# Plasmodium falciparum PF3D7_1478600 (EMP1-trafficking protein) [Q8IK49]

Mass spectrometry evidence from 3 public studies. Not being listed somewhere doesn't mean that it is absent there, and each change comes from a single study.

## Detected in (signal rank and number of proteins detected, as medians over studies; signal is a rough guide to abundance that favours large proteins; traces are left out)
cultured cells  #740 of 3500 (1 study)
asexual blood stage (Plasmodium falciparum with Homo sapiens)  #1300 of 5900 (1 study)
gametocytes  #2300 of 4300 (1 study)

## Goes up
Plasmodium falciparum IGP2 gametocytes in cultured human red blood cells; DPL deletion vs wild type, day 12: 1.6-fold (n=4)